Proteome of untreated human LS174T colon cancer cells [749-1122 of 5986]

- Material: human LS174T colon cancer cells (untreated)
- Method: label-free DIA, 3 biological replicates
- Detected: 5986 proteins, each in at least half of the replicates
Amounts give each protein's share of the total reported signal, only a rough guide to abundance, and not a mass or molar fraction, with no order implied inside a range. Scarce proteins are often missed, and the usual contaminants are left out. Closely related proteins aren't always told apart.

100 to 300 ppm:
ABCB6 (ATP-binding cassette sub-family B member 6) [Q9NP58]; ABHD10 (Palmitoyl-protein thioesterase ABHD10, mitochondrial) [Q9NUJ1]; ABHD14B (Putative protein-lysine deacylase ABHD14B) [Q96IU4]; ACAA1 (3-ketoacyl-CoA thiolase, peroxisomal) [P09110]; ACP1 (Low molecular weight phosphotyrosine protein phosphatase) [P24666]; ACSL4 (Long-chain-fatty-acid--CoA ligase 4) [O60488]; ACTL6A (Actin-like protein 6A) [O96019]; ACTR1B/ACTR1A (Beta-centractin) [P42025]; ADAR (Double-stranded RNA-specific adenosine deaminase) [P55265]; ADK (Adenosine kinase) [P55263]; ADSS2 (Adenylosuccinate synthetase isozyme 2) [P30520]; AGK (Acylglycerol kinase, mitochondrial) [Q53H12]; AGPS (Alkyldihydroxyacetonephosphate synthase, peroxisomal) [O00116]; AHCYL1 (S-adenosylhomocysteine hydrolase-like protein 1) [O43865]; AIFM2 (Ferroptosis suppressor protein 1) [Q9BRQ8]; AKR1C3 (Aldo-keto reductase family 1 member C3) [P42330]; ALDH18A1 (Delta-1-pyrroline-5-carboxylate synthase) [P54886]; ALDH3A2 (Aldehyde dehydrogenase family 3 member A2) [P51648]; ANPEP (Aminopeptidase N) [P15144]; ANXA11 (Annexin A11) [P50995]; ANXA4 (Annexin A4) [P09525]; ANXA7 (Annexin A7) [P20073]; AP1B1 (AP-1 complex subunit beta-1) [Q10567]; AP2A1 (AP-2 complex subunit alpha-1) [O95782]; AP2B1 (AP-2 complex subunit beta) [P63010]; APRT (Adenine phosphoribosyltransferase) [P07741]; AQR (RNA helicase aquarius) [O60306]; ARCN1 (Coatomer subunit delta) [P48444]; ARL6IP5 (PRA1 family protein 3) [O75915]; ASS1 (Argininosuccinate synthase) [P00966].
ATL3 (Atlastin-3) [Q6DD88]; ATP5F1E/ATP5F1EP2 (ATP synthase F(1) complex subunit epsilon, mitochondrial) [P56381]; ATP5PD (ATP synthase peripheral stalk subunit d, mitochondrial) [O75947]; ATP6V1A (V-type proton ATPase catalytic subunit A) [P38606]; ATP6V1G1 (V-type proton ATPase subunit G 1) [O75348]; ATXN10 (Ataxin-10) [Q9UBB4]; BAG2 (BAG family molecular chaperone regulator 2) [O95816]; BCAT1 (Branched-chain-amino-acid aminotransferase, cytosolic) [P54687]; BRI3BP (BRI3-binding protein) [Q8WY22]; BRIX1 (Ribosome biogenesis protein BRX1 homolog) [Q8TDN6]; BZW2 (eIF5-mimic protein 1) [Q9Y6E2]; CALU (Calumenin) [O43852]; CASP6 (Caspase-6) [P55212]; CAT (Catalase) [P04040]; CCAR2 (Cell cycle and apoptosis regulator protein 2) [Q8N163]; CD63 (CD63 antigen) [P08962]; CDK1 (Cyclin-dependent kinase 1) [P06493]; CEBPZ (CCAAT/enhancer-binding protein zeta) [Q03701]; CHCHD2 (Coiled-coil-helix-coiled-coil-helix domain-containing protein 2) [Q9Y6H1]; CHCHD3 (MICOS complex subunit MIC19) [Q9NX63]; CHD4 (Chromodomain-helicase-DNA-binding protein 4) [Q14839]; CHMP4B (Charged multivesicular body protein 4b) [Q9H444]; CHTOP (Chromatin target of PRMT1 protein) [Q9Y3Y2]; CKMT1A (Creatine kinase U-type, mitochondrial) [P12532]; CLIC4 (Chloride intracellular channel protein 4) [Q9Y696]; CMBL (Carboxymethylenebutenolidase homolog) [Q96DG6]; CMPK1 (UMP-CMP kinase) [P30085]; CNN2 (Calponin-2) [Q99439]; COPG1 (Coatomer subunit gamma-1) [Q9Y678]; COPS3 (COP9 signalosome complex subunit 3) [Q9UNS2].
COPS4 (COP9 signalosome complex subunit 4) [Q9BT78]; CORO7 (Coronin-7) [P57737]; COX20 (Cytochrome c oxidase assembly protein COX20, mitochondrial) [Q5RI15]; COX6C (Cytochrome c oxidase subunit 6C) [P09669]; COX7A2 (Cytochrome c oxidase subunit 7A2, mitochondrial) [P14406]; CPNE3 (Copine-3) [O75131]; CPSF6 (Cleavage and polyadenylation specificity factor subunit 6) [Q16630]; CSK (Tyrosine-protein kinase CSK) [P41240]; CSNK2A1 (Casein kinase II subunit alpha) [P68400]; CSNK2B (Casein kinase II subunit beta) [P67870]; CSRP1 (Cysteine and glycine-rich protein 1) [P21291]; CTNNA1 (Catenin alpha-1) [P35221]; CTSB (Cathepsin B) [P07858]; CYC1 (Cytochrome c1, heme protein, mitochondrial) [P08574]; DAD1 (Dolichyl-diphosphooligosaccharide--protein glycosyltransferase subunit DAD1) [P61803]; DAP3 (Small ribosomal subunit protein mS29) [P51398]; DDB1 (DNA damage-binding protein 1) [Q16531]; DDOST (Dolichyl-diphosphooligosaccharide--protein glycosyltransferase 48 kDa subunit) [P39656]; DDX18 (ATP-dependent RNA helicase DDX18) [Q9NVP1]; DDX19A/DDX19B (ATP-dependent RNA helicase DDX19A) [Q9NUU7]; DDX6 (Probable ATP-dependent RNA helicase DDX6) [P26196]; DHRS2 (Dehydrogenase/reductase SDR family member 2, mitochondrial) [Q13268]; DHX30 (ATP-dependent RNA helicase DHX30) [Q7L2E3]; DIAPH1 (Protein diaphanous homolog 1) [O60610]; DLST (Dihydrolipoyllysine-residue succinyltransferase component of 2-oxoglutarate dehydrogenase complex, mitochondrial) [P36957]; DNAJA2 (DnaJ homolog subfamily A member 2) [O60884]; DNAJA3 (DnaJ homolog subfamily A member 3, mitochondrial) [Q96EY1]; DNAJB11 (DnaJ homolog subfamily B member 11) [Q9UBS4]; DNAJC7 (DnaJ homolog subfamily C member 7) [Q99615]; DNMT1 (DNA (cytosine-5)-methyltransferase 1) [P26358].
DPYSL4 (Dihydropyrimidinase-related protein 4) [O14531]; DSG2 (Desmoglein-2) [Q14126]; DYNC1LI2 (Cytoplasmic dynein 1 light intermediate chain 2) [O43237]; EBNA1BP2 (Probable rRNA-processing protein EBP2) [Q99848]; ECI1 (Enoyl-CoA delta isomerase 1, mitochondrial) [P42126]; ECPAS (Proteasome adapter and scaffold protein ECM29) [Q5VYK3]; EIF2A (Eukaryotic translation initiation factor 2A) [Q9BY44]; EIF3F (Eukaryotic translation initiation factor 3 subunit F) [O00303]; EIF3L (Eukaryotic translation initiation factor 3 subunit L) [Q9Y262]; EIF3M (Eukaryotic translation initiation factor 3 subunit M) [Q7L2H7]; EIF4G2 (Eukaryotic translation initiation factor 4 gamma 2) [P78344]; EIF4G3/EIF4G1 (Eukaryotic translation initiation factor 4 gamma 3) [O43432]; EIF5 (Eukaryotic translation initiation factor 5) [P55010]; ELAC2 (Zinc phosphodiesterase ELAC protein 2) [Q9BQ52]; EMG1 (Ribosomal RNA small subunit methyltransferase NEP1) [Q92979]; EPB41L2 (Band 4.1-like protein 2) [O43491]; ERH (Enhancer of rudimentary homolog) [P84090]; ESYT1 (Extended synaptotagmin-1) [Q9BSJ8]; EXOSC7 (Exosome complex component RRP42) [Q15024]; F11R (Junctional adhesion molecule A) [Q9Y624]; FADS2 (Acyl-CoA 6-desaturase) [O95864]; FEN1 (Flap endonuclease 1) [P39748]; FUBP3 (Far upstream element-binding protein 3) [Q96I24]; GAR1 (H/ACA ribonucleoprotein complex subunit 1) [Q9NY12]; GET3 (ATPase GET3) [O43681]; GFM1 (Elongation factor G, mitochondrial) [Q96RP9]; GGCT (Gamma-glutamylcyclotransferase) [O75223]; GHITM (Growth hormone-inducible transmembrane protein) [Q9H3K2]; GLOD4 (Glyoxalase domain-containing protein 4) [Q9HC38]; GLS (Glutaminase kidney isoform, mitochondrial) [O94925].
GMPS (GMP synthase [glutamine-hydrolyzing]) [P49915]; GNAI2 (Guanine nucleotide-binding protein G(i) subunit alpha-2) [P04899]; GNAS (Guanine nucleotide-binding protein G(s) subunit alpha isoforms short) [P63092]; GNL1 (Guanine nucleotide-binding protein-like 1) [P36915]; GNL3 (Guanine nucleotide-binding protein-like 3) [Q9BVP2]; GNPNAT1 (Glucosamine 6-phosphate N-acetyltransferase) [Q96EK6]; GNS (N-acetylglucosamine-6-sulfatase) [P15586]; GPD2 (Glycerol-3-phosphate dehydrogenase, mitochondrial) [P43304]; GPS1 (COP9 signalosome complex subunit 1) [Q13098]; GRHPR (Glyoxylate reductase/hydroxypyruvate reductase) [Q9UBQ7]; GRSF1 (G-rich sequence factor 1) [Q12849]; GSPT1 (Eukaryotic peptide chain release factor GTP-binding subunit ERF3A) [P15170]; GSS (Glutathione synthetase) [P48637]; GTPBP4 (GTP-binding protein 4) [Q9BZE4]; H1-10 (Histone H1.10) [Q92522]; HADH (Hydroxyacyl-coenzyme A dehydrogenase, mitochondrial) [Q16836]; HDLBP (Vigilin) [Q00341]; HEBP2 (Heme-binding protein 2) [Q9Y5Z4]; HINT1 (Adenosine 5'-monophosphoramidase HINT1) [P49773]; HK2 (Hexokinase-2) [P52789]; HM13 (Signal peptide peptidase) [Q8TCT9]; HMGCS2 (Hydroxymethylglutaryl-CoA synthase, mitochondrial) [P54868]; HMGN5 (High mobility group nucleosome-binding domain-containing protein 5) [P82970]; HNRNPDL (Heterogeneous nuclear ribonucleoprotein D-like) [O14979]; HNRNPH2 (Heterogeneous nuclear ribonucleoprotein H2) [P55795]; HP1BP3 (Heterochromatin protein 1-binding protein 3) [Q5SSJ5]; HSDL2 (Hydroxysteroid dehydrogenase-like protein 2) [Q6YN16]; HSPA4L (Heat shock 70 kDa protein 4L) [O95757]; IARS2 (Isoleucine--tRNA ligase, mitochondrial) [Q9NSE4]; IDE (Insulin-degrading enzyme) [P14735].
IDI1 (Isopentenyl-diphosphate Delta-isomerase 1) [Q13907]; IGFN1 (Immunoglobulin-like and fibronectin type III domain-containing protein 1) [Q86VF2]; IVD (Isovaleryl-CoA dehydrogenase, mitochondrial) [P26440]; JUP (Junction plakoglobin) [P14923]; KARS1 (Lysine--tRNA ligase) [Q15046]; KBTBD11 (Kelch repeat and BTB domain-containing protein 11) [O94819]; KPNA2 (Importin subunit alpha-1) [P52292]; KRR1 (KRR1 small subunit processome component homolog) [Q13601]; LAD1 (Ladinin-1) [O00515]; LASP1 (LIM and SH3 domain protein 1) [Q14847]; LMAN1 (Protein ERGIC-53) [P49257]; LMAN2 (Vesicular integral-membrane protein VIP36) [Q12907]; LMO7 (LIM domain only protein 7) [Q8WWI1]; LSM2 (U6 snRNA-associated Sm-like protein LSm2) [Q9Y333]; LSM4 (U6 snRNA-associated Sm-like protein LSm4) [Q9Y4Z0]; LYAR (Cell growth-regulating nucleolar protein) [Q9NX58]; LYPLA1 (Acyl-protein thioesterase 1) [O75608]; MACROD1 (ADP-ribose glycohydrolase MACROD1) [Q9BQ69]; MAD2L1 (Mitotic spindle assembly checkpoint protein MAD2A) [Q13257]; MAGOH/MAGOHB (Protein mago nashi homolog) [P61326]; MAIP1 (m-AAA protease-interacting protein 1, mitochondrial) [Q8WWC4]; METAP1 (Methionine aminopeptidase 1) [P53582]; MGST3 (Glutathione S-transferase 3, mitochondrial) [O14880]; MOB1B/MOB1A (MOB kinase activator 1B) [Q7L9L4]; MRPS6 (Small ribosomal subunit protein bS6m) [P82932]; MRTO4 (mRNA turnover protein 4 homolog) [Q9UKD2]; MSMO1 (Methylsterol monooxygenase 1) [Q15800]; MTA2 (Metastasis-associated protein MTA2) [O94776]; MTAP (S-methyl-5'-thioadenosine phosphorylase) [Q13126]; MTDH (Protein LYRIC) [Q86UE4].
MTREX (Exosome RNA helicase MTR4) [P42285]; MVD (Diphosphomevalonate decarboxylase) [P53602]; MVP (Major vault protein) [Q14764]; MYBBP1A (Myb-binding protein 1A) [Q9BQG0]; MYDGF (Myeloid-derived growth factor) [Q969H8]; MYL9 (Myosin regulatory light polypeptide 9) [P24844]; MYO1B (Unconventional myosin-Ib) [O43795]; NAA15 (N-alpha-acetyltransferase 15, NatA auxiliary subunit) [Q9BXJ9]; NAA50 (N-alpha-acetyltransferase 50) [Q9GZZ1]; NAMPT (Nicotinamide phosphoribosyltransferase) [P43490]; NAPA (Alpha-soluble NSF attachment protein) [P54920]; NBEAL2 (Neurobeachin-like protein 2) [Q6ZNJ1]; NDUFA10 (NADH dehydrogenase [ubiquinone] 1 alpha subcomplex subunit 10, mitochondrial) [O95299]; NDUFA13 (NADH dehydrogenase [ubiquinone] 1 alpha subcomplex subunit 13) [Q9P0J0]; NDUFA4 (Cytochrome c oxidase subunit NDUFA4) [O00483]; NDUFB9 (NADH dehydrogenase [ubiquinone] 1 beta subcomplex subunit 9) [Q9Y6M9]; NDUFS3 (NADH dehydrogenase [ubiquinone] iron-sulfur protein 3, mitochondrial) [O75489]; NDUFS7 (NADH dehydrogenase [ubiquinone] iron-sulfur protein 7, mitochondrial) [O75251]; NIP7 (60S ribosome subunit biogenesis protein NIP7 homolog) [Q9Y221]; NIT2 (Omega-amidase NIT2) [Q9NQR4]; NLN (Neurolysin, mitochondrial) [Q9BYT8]; NMT1 (Glycylpeptide N-tetradecanoyltransferase 1) [P30419]; NNT (NAD(P) transhydrogenase, mitochondrial) [Q13423]; NOC2L (Nucleolar complex protein 2 homolog) [Q9Y3T9]; NOLC1 (Nucleolar and coiled-body phosphoprotein 1) [Q14978]; NOMO1/NOMO2 (BOS complex subunit NOMO1) [Q15155]; NRAS/KRAS (GTPase NRas) [P01111]; NSDHL (Sterol-4-alpha-carboxylate 3-dehydrogenase, decarboxylating) [Q15738]; NSF (Vesicle-fusing ATPase) [P46459]; NSFL1C (NSFL1 cofactor p47) [Q9UNZ2].
NSUN2 (RNA cytosine C(5)-methyltransferase NSUN2) [Q08J23]; NUCKS1 (Nuclear ubiquitous casein and cyclin-dependent kinase substrate 1) [Q9H1E3]; NUDT21 (Cleavage and polyadenylation specificity factor subunit 5) [O43809]; NUMA1 (Nuclear mitotic apparatus protein 1) [Q14980]; NUP210 (Nuclear pore membrane glycoprotein 210) [Q8TEM1]; OGDH (2-oxoglutarate dehydrogenase complex component E1) [Q02218]; PABPC4 (Polyadenylate-binding protein 4) [Q13310]; PAFAH1B1 (Platelet-activating factor acetylhydrolase IB subunit beta) [P43034]; PAK2 (Serine/threonine-protein kinase PAK 2) [Q13177]; PCCA (Propionyl-CoA carboxylase alpha chain, mitochondrial) [P05165]; PCK1 (Phosphoenolpyruvate carboxykinase, cytosolic [GTP]) [P35558]; PCK2 (Phosphoenolpyruvate carboxykinase [GTP], mitochondrial) [Q16822]; PCNP (PEST proteolytic signal-containing nuclear protein) [Q8WW12]; PCYOX1 (Prenylcysteine oxidase 1) [Q9UHG3]; PEPD (Xaa-Pro dipeptidase) [P12955]; PFAS (Phosphoribosylformylglycinamidine synthase) [O15067]; PGAM5 (Serine/threonine-protein phosphatase PGAM5, mitochondrial) [Q96HS1]; PGP (Glycerol-3-phosphate phosphatase) [A6NDG6]; PGRMC1 (Membrane-associated progesterone receptor component 1) [O00264]; PHC2 (Polyhomeotic-like protein 2) [Q8IXK0]; PHF5A (PHD finger-like domain-containing protein 5A) [Q7RTV0]; PKP2 (Plakophilin-2) [Q99959]; PLEC (Plectin) [Q15149]; PLIN3 (Perilipin-3) [O60664]; POLR2E (DNA-directed RNA polymerases I, II, and III subunit RPABC1) [P19388]; POLR2H (DNA-directed RNA polymerases I, II, and III subunit RPABC3) [P52434]; POR (NADPH--cytochrome P450 reductase) [P16435]; PPA2 (Inorganic pyrophosphatase 2, mitochondrial) [Q9H2U2]; PPID (Peptidyl-prolyl cis-trans isomerase D) [Q08752]; PPIL3 (Peptidyl-prolyl cis-trans isomerase-like 3) [Q9H2H8].
PPP4C (Serine/threonine-protein phosphatase 4 catalytic subunit) [P60510]; PQBP1 (Polyglutamine-binding protein 1) [O60828]; PRDX4 (Peroxiredoxin-4) [Q13162]; PRMT5 (Protein arginine N-methyltransferase 5) [O14744]; PSIP1 (PC4 and SFRS1-interacting protein) [O75475]; PSMB2 (Proteasome subunit beta type-2) [P49721]; PSMB3 (Proteasome subunit beta type-3) [P49720]; PSMB4 (Proteasome subunit beta type-4) [P28070]; PSMB6 (Proteasome subunit beta type-6) [P28072]; PSMB7 (Proteasome subunit beta type-7) [Q99436]; PSMD11 (26S proteasome non-ATPase regulatory subunit 11) [O00231]; PSMD14 (26S proteasome non-ATPase regulatory subunit 14) [O00487]; PSMD8 (26S proteasome non-ATPase regulatory subunit 8) [P48556]; PSME1 (Proteasome activator complex subunit 1) [Q06323]; PSMF1 (Proteasome inhibitor PI31 subunit) [Q92530]; PTMS (Parathymosin) [P20962]; PTPN1 (Tyrosine-protein phosphatase non-receptor type 1) [P18031]; PTPN11 (Tyrosine-protein phosphatase non-receptor type 11) [Q06124]; PUM3 (Pumilio homolog 3) [Q15397]; PYCR1 (Pyrroline-5-carboxylate reductase 1, mitochondrial) [P32322]; PYCR2 (Pyrroline-5-carboxylate reductase 2) [Q96C36]; PYCR3 (Pyrroline-5-carboxylate reductase 3) [Q53H96]; PYM1 (Partner of Y14 and mago) [Q9BRP8]; QARS1 (Glutamine--tRNA ligase) [P47897]; RAB10 (Ras-related protein Rab-10) [P61026]; RAB13 (Ras-related protein Rab-13) [P51153]; RAB14 (Ras-related protein Rab-14) [P61106]; RAB1A (Ras-related protein Rab-1A) [P62820]; RAB5A (Ras-related protein Rab-5A) [P20339]; RAD23B (UV excision repair protein RAD23 homolog B) [P54727].
RALY (RNA-binding protein Raly) [Q9UKM9]; RANBP2 (E3 SUMO-protein ligase RanBP2) [P49792]; RAP1A (Ras-related protein Rap-1A) [P62834]; RAP1B/RAP1A (Ras-related protein Rap-1b) [P61224]; RBBP4 (Histone-binding protein RBBP4) [Q09028]; RBBP7 (Histone-binding protein RBBP7) [Q16576]; RBM14 (RNA-binding protein 14) [Q96PK6]; RBM25 (RNA-binding protein 25) [P49756]; RBM47 (RNA-binding protein 47) [A0AV96]; RBM4B/RBM4 (RNA-binding protein 4B) [Q9BQ04]; RDH11 (Retinol dehydrogenase 11) [Q8TC12]; REEP5 (Receptor expression-enhancing protein 5) [Q00765]; RER1 (Protein RER1) [O15258]; RHOA (Transforming protein RhoA) [P61586]; RNPEP (Aminopeptidase B) [Q9H4A4]; RPIA (Ribose-5-phosphate isomerase) [P49247]; RPL22 (Large ribosomal subunit protein eL22) [P35268]; RPL7L1 (Ribosomal protein uL30-like) [Q6DKI1]; RPLP2 (Large ribosomal subunit protein P2) [P05387]; RRM1 (Ribonucleoside-diphosphate reductase large subunit) [P23921]; RTN4 (Reticulon-4) [Q9NQC3]; SAFB2 (Scaffold attachment factor B2) [Q14151]; SAP18 (Histone deacetylase complex subunit SAP18) [O00422]; SARS2 (Serine--tRNA ligase, mitochondrial) [Q9NP81]; SCAMP3 (Secretory carrier-associated membrane protein 3) [O14828]; SCP2 (Sterol carrier protein 2) [P22307]; SEC23A (Protein transport protein Sec23A) [Q15436]; SEC24C (Protein transport protein Sec24C) [P53992]; SEH1L (Nucleoporin SEH1) [Q96EE3]; SEPTIN9 (Septin-9) [Q9UHD8].
SERF2 (Small EDRK-rich factor 2) [P84101]; SF3A1 (Splicing factor 3A subunit 1) [Q15459]; SF3A2 (Splicing factor 3A subunit 2) [Q15428]; SGTA (Small glutamine-rich tetratricopeptide repeat-containing protein alpha) [O43765]; SHMT1 (Serine hydroxymethyltransferase, cytosolic) [P34896]; SIGMAR1 (Sigma non-opioid intracellular receptor 1) [Q99720]; SLC25A1 (Tricarboxylate transport protein, mitochondrial) [P53007]; SLC25A13 (Electrogenic aspartate/glutamate antiporter SLC25A13, mitochondrial) [Q9UJS0]; SLC25A6 (ADP/ATP translocase 3) [P12236]; SMARCA5 (SWI/SNF-related matrix-associated actin-dependent regulator of chromatin subfamily A member 5) [O60264]; SMC2 (Structural maintenance of chromosomes protein 2) [O95347]; SMC4 (Structural maintenance of chromosomes protein 4) [Q9NTJ3]; SNRPA (U1 small nuclear ribonucleoprotein A) [P09012]; SNRPD1 (Small nuclear ribonucleoprotein Sm D1) [P62314]; SNRPD3 (Small nuclear ribonucleoprotein Sm D3) [P62318]; SNRPE (Small nuclear ribonucleoprotein E) [P62304]; SNX5 (Sorting nexin-5) [Q9Y5X3]; SON (Protein SON) [P18583]; SPCS3 (Signal peptidase complex subunit 3) [P61009]; SPINT2 (Kunitz-type protease inhibitor 2) [O43291]; SRP72 (Signal recognition particle subunit SRP72) [O76094]; SRPRB (Signal recognition particle receptor subunit beta) [Q9Y5M8]; SRRT (Serrate RNA effector molecule homolog) [Q9BXP5]; SRSF11 (Serine/arginine-rich splicing factor 11) [Q05519]; SRSF9 (Serine/arginine-rich splicing factor 9) [Q13242]; SSR3 (Translocon-associated protein subunit gamma) [Q9UNL2]; SSRP1 (FACT complex subunit SSRP1) [Q08945]; STOML2 (Stomatin-like protein 2, mitochondrial) [Q9UJZ1]; SUCLG1 (Succinate--CoA ligase [ADP/GDP-forming] subunit alpha, mitochondrial) [P53597]; TAF15 (TATA-binding protein-associated factor 2N) [Q92804].
TBL3 (Transducin beta-like protein 3) [Q12788]; TCOF1 (Treacle protein) [Q13428]; TES (Testin) [Q9UGI8]; TFAM (Transcription factor A, mitochondrial) [Q00059]; TFG (Protein TFG) [Q92734]; TIMM44 (Mitochondrial import inner membrane translocase subunit TIM44) [O43615]; TKFC (Triokinase/FMN cyclase) [Q3LXA3]; TLN1 (Talin-1) [Q9Y490]; TM9SF3 (Transmembrane 9 superfamily member 3) [Q9HD45]; TMED7 (Transmembrane emp24 domain-containing protein 7) [Q9Y3B3]; TMEM43 (Transmembrane protein 43) [Q9BTV4]; TMEM9B (Transmembrane protein 9B) [Q9NQ34]; TMX2 (Thioredoxin-related transmembrane protein 2) [Q9Y320]; TNS4 (Tensin-4) [Q8IZW8]; TOMM34 (Mitochondrial import receptor subunit TOM34) [Q15785]; TOR1AIP1 (Torsin-1A-interacting protein 1) [Q5JTV8]; TPM4 (Tropomyosin alpha-4 chain) [P67936]; TPP2 (Tripeptidyl-peptidase 2) [P29144]; TRA2A (Transformer-2 protein homolog alpha) [Q13595]; TRMT112 (Multifunctional methyltransferase subunit TRM112-like protein) [Q9UI30]; TSN (Translin) [Q15631]; TSPAN3 (Tetraspanin-3) [O60637]; TTC19 (Tetratricopeptide repeat protein 19, mitochondrial) [Q6DKK2]; TXNDC12 (Thioredoxin domain-containing protein 12) [O95881]; TXNDC17 (Thioredoxin domain-containing protein 17) [Q9BRA2]; TXNRD1 (Thioredoxin reductase 1, cytoplasmic) [Q16881]; U2AF1 (Splicing factor U2AF 35 kDa subunit) [Q01081]; U2SURP (U2 snRNP-associated SURP motif-containing protein) [O15042]; UBE2I (SUMO-conjugating enzyme UBC9) [P63279]; UBE2K (Ubiquitin-conjugating enzyme E2 K) [P61086].
UGT1A1 (UDP-glucuronosyltransferase 1A1) [P22309]; UQCRFS1 (Cytochrome b-c1 complex subunit Rieske, mitochondrial) [P47985]; USP14 (Ubiquitin carboxyl-terminal hydrolase 14) [P54578]; USP5 (Ubiquitin carboxyl-terminal hydrolase 5) [P45974]; UVRAG (UV radiation resistance-associated gene protein) [Q9P2Y5]; VAMP2/VAMP3 (Vesicle-associated membrane protein 2) [P63027]; VPS35 (Vacuolar protein sorting-associated protein 35) [Q96QK1]; WARS1 (Tryptophan--tRNA ligase, cytoplasmic) [P23381]; WDR12 (Ribosome biogenesis protein WDR12) [Q9GZL7]; WDR55 (WD repeat-containing protein 55) [Q9H6Y2]; WDR77 (Methylosome protein WDR77) [Q9BQA1]; YBX3 (Y-box-binding protein 3) [P16989]; ZC3H15 (Zinc finger CCCH domain-containing protein 15) [Q8WU90]; ZMPSTE24 (CAAX prenyl protease 1 homolog) [O75844].